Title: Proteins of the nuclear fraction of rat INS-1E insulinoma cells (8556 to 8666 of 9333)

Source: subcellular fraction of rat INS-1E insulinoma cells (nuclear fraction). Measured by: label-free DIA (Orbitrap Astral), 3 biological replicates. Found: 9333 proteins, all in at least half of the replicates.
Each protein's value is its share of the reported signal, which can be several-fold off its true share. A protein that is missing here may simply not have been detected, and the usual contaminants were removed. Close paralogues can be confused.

8556. Bmpr1a, Bone morphogenetic protein receptor type-1A: 0.46 ppm
8557. Zfp617, Zinc finger protein 617: 0.46 ppm
8558. Arl4c, ADP ribosylation factor like GTPase 4C: 0.46 ppm
8559. Ksr1, Kinase suppressor of ras 1: 0.46 ppm, detected in 2 of 3
8560. Nme6, Nucleoside diphosphate kinase 6: 0.46 ppm
8561. Kif5a, Kinesin family member 5A: 0.46 ppm
8562. Neu3, Sialidase-3: 0.46 ppm
8563. Abtb2, Ankyrin repeat and BTB/POZ domain-containing protein 2: 0.46 ppm
8564. Mppe1, Metallophosphoesterase 1: 0.46 ppm, detected in 2 of 3
8565. Prr7, Proline-rich protein 7: 0.45 ppm
8566. Tmem175, Endosomal/lysosomal proton channel TMEM175: 0.45 ppm
8567. Megf9, Multiple epidermal growth factor-like domains protein 9: 0.45 ppm
8568. Bok, Bcl-2-related ovarian killer protein: 0.45 ppm
8569. Zbtb40, Zinc finger and BTB domain containing 40: 0.45 ppm
8570. LOC134480797, Zinc finger protein 717-like: 0.45 ppm
8571. Otx1, Homeobox protein OTX1: 0.45 ppm
8572. Usp28, Ubiquitin carboxyl-terminal hydrolase 28: 0.45 ppm
8573. Ca5b, Carbonic anhydrase 5B, mitochondrial: 0.45 ppm, detected in 2 of 3
8574. Rad23a, UV excision repair protein RAD23: 0.45 ppm, detected in 2 of 3
8575. Ppcs, Phosphopantothenate--cysteine ligase: 0.45 ppm, detected in 2 of 3
8576. Dtl, Denticleless E3 ubiquitin protein ligase homolog: 0.45 ppm
8577. Dennd6b, DENN domain containing 6B: 0.45 ppm
8578. Prok2, Prokineticin-2: 0.45 ppm
8579. Proser3, Proline and serine rich 3: 0.44 ppm
8580. Arhgef37, Rho guanine nucleotide exchange factor 37: 0.44 ppm
8581. Ptrh1, peptidyl-tRNA hydrolase: 0.44 ppm, detected in 2 of 3
8582. Bcl2l2, Bcl-2-like protein 2: 0.44 ppm
8583. Aff3, ALF transcription elongation factor 3: 0.44 ppm
8584. Ppp1r14b, Protein phosphatase 1 regulatory subunit 14: 0.44 ppm, detected in 2 of 3
8585. Cyp4f1, Cytochrome P450 4F1: 0.44 ppm
8586. Tec, Tyrosine-protein kinase: 0.44 ppm
8587. Bivm, Basic, immunoglobulin-like variable motif containing: 0.44 ppm
8588. Fbxl19, F-box and leucine-rich repeat protein 19: 0.44 ppm
8589. Itm2a, Integral membrane protein 2: 0.44 ppm, detected in 2 of 3
8590. Megf8, Multiple epidermal growth factor-like domains protein 8: 0.44 ppm
8591. Zfp433l, Zinc finger protein 433 like: 0.44 ppm
8592. F8a1, 40-kDa huntingtin-associated protein: 0.44 ppm
8593. Txndc16, Thioredoxin domain containing 16: 0.44 ppm
8594. Elovl2, Elongation of very long chain fatty acids protein 2: 0.44 ppm
8595. Zfp428, Zinc finger protein 428: 0.44 ppm
8596. Sgsh, N-sulfoglucosamine sulfohydrolase: 0.43 ppm, detected in 2 of 3
8597. Zfp483, Zinc finger protein 483: 0.43 ppm
8598. Cdin1, CDAN1-interacting nuclease 1: 0.43 ppm, detected in 2 of 3
8599. Gnb1l, G protein subunit beta 1 like: 0.43 ppm
8600. Rnf34, E3 ubiquitin-protein ligase RNF34: 0.43 ppm
8601. Zbtb48, Zinc finger and BTB domain-containing protein 48: 0.43 ppm
8602. Zmat5, Zinc finger, matrin type 5: 0.43 ppm
8603. Mtmr4, phosphatidylinositol-3,5-bisphosphate 3-phosphatase: 0.43 ppm
8604. Cdc26, Anaphase-promoting complex subunit CDC26: 0.43 ppm, detected in 2 of 3
8605. Cbln1, Cerebellin-1: 0.42 ppm
8606. Scrn1, Secernin-1: 0.42 ppm, detected in 2 of 3
8607. Tubd1, Tubulin delta chain: 0.42 ppm
8608. Mpi, Mannose-6-phosphate isomerase: 0.42 ppm, detected in 2 of 3
8609. Nek2, Serine/threonine-protein kinase Nek2: 0.42 ppm
8610. Pgcka1, PDCD10 and GCKIII kinases-associated protein 1: 0.42 ppm
8611. Slc26a11, Solute carrier family 26 member 11: 0.42 ppm
8612. Smim10l1, Small integral membrane protein 10 like 1: 0.42 ppm
8613. Rbbp9, Serine hydrolase RBBP9: 0.42 ppm, detected in 2 of 3
8614. Carmil3, Capping protein, Arp2/3 and myosin-I linker protein 3: 0.42 ppm
8615. Rad54l2, RAD54 like 2: 0.42 ppm
8616. Arhgef28, Rho guanine nucleotide exchange factor 28: 0.42 ppm
8617. Rgmb, Repulsive guidance molecule BMP co-receptor b: 0.42 ppm
8618. Larp6, La ribonucleoprotein 6, translational regulator: 0.41 ppm
8619. Plekha8, Pleckstrin homology domain-containing family A member 8: 0.41 ppm
8620. Rida, 2-iminobutanoate/2-iminopropanoate deaminase: 0.41 ppm, detected in 2 of 3
8621. Zdhhc16, Palmitoyltransferase: 0.41 ppm, detected in 2 of 3
8622. Il3ra, Interleukin-3 receptor subunit alpha: 0.41 ppm
8623. Ift25, Intraflagellar transport protein 25 homolog: 0.41 ppm, detected in 2 of 3
8624. Mysm1, Myb-like, SWIRM and MPN domain-containing protein 1: 0.41 ppm
8625. Mtg2, Mitochondrial ribosome-associated GTPase 2: 0.41 ppm
8626. Cgrrf1, Cell growth regulator with ring finger domain 1: 0.41 ppm, detected in 2 of 3
8627. Rnf185, E3 ubiquitin-protein ligase RNF185: 0.41 ppm
8628. Fam163b, Family with sequence similarity 163, member B: 0.41 ppm
8629. Mfsd2a, MFSD2 lysolipid transporter A, lysophospholipid: 0.41 ppm
8630. Ccdc77, Coiled-coil domain containing 77: 0.41 ppm
8631. Cln6, CLN6, transmembrane ER protein: 0.41 ppm
8632. Kiaa1328, KIAA1328 homolog: 0.41 ppm
8633. Wdr31, WD repeat domain 31: 0.41 ppm
8634. Jtb, Protein JTB: 0.41 ppm, detected in 2 of 3
8635. Ifitm2, Interferon induced transmembrane protein 3: 0.41 ppm
8636. Abo2, Histo-blood group ABO system transferase 2: 0.41 ppm
8637. Slc20a1, Sodium-dependent phosphate transporter 1: 0.4 ppm
8638. Il13ra1, Interleukin 13 receptor subunit alpha 1: 0.4 ppm
8639. Ttbk2, non-specific serine/threonine protein kinase: 0.4 ppm
8640. Taf4b, TATA-box binding protein associated factor 4b: 0.4 ppm
8641. Pter, N-acetyltaurine hydrolase: 0.4 ppm, detected in 2 of 3
8642. Mfsd3, Major facilitator superfamily domain-containing protein 3: 0.4 ppm
8643. Ubac1, Ubiquitin-associated domain-containing protein 1: 0.4 ppm, detected in 2 of 3
8644. Pank2, Pantothenate kinase 2: 0.4 ppm, detected in 2 of 3
8645. Hps4, HPS4, biogenesis of lysosomal organelles complex 3 subunit 2: 0.39 ppm
8646. Iqsec3, IQ motif and SEC7 domain-containing protein 3: 0.39 ppm
8647. Bloc1s3, Biogenesis of lysosome-related organelles complex 1 subunit 3: 0.39 ppm
8648. Nubpl, NUBP iron-sulfur cluster assembly factor like: 0.39 ppm
8649. ENSRNOG00000068796, Reduced expression 2 like 1: 0.39 ppm
8650. Ifi27, Interferon, alpha-inducible protein 27: 0.39 ppm
8651. Sh3bp4, SH3 domain-binding protein 4: 0.39 ppm
8652. Tspan9, Tetraspanin-9: 0.39 ppm
8653. Tram1l1, Translocating chain-associated membrane protein: 0.39 ppm, detected in 2 of 3
8654. Cks1b, Cyclin-dependent kinases regulatory subunit: 0.39 ppm, detected in 2 of 3
8655. Fzd3, Frizzled-3: 0.39 ppm
8656. Btd, Biotinidase: 0.39 ppm
8657. Traf3ip1, TRAF3-interacting protein 1: 0.39 ppm
8658. Spopl, Speckle type BTB/POZ protein like: 0.39 ppm
8659. Syngr3, Synaptogyrin 3: 0.39 ppm
8660. Tbc1d7, TBC1 domain family member 7: 0.39 ppm
8661. Zfp182, Zinc finger protein 182: 0.38 ppm
8662. Tnfaip1, BTB/POZ domain-containing adapter for CUL3-mediated RhoA degradation protein 2: 0.38 ppm
8663. Icam1, Intercellular adhesion molecule 1: 0.38 ppm
8664. Rhobtb3, Rho-related BTB domain-containing protein 3: 0.38 ppm
8665. Ndufa1, Ring finger protein 113A1: 0.38 ppm
8666. Atg4d, Cysteine protease: 0.38 ppm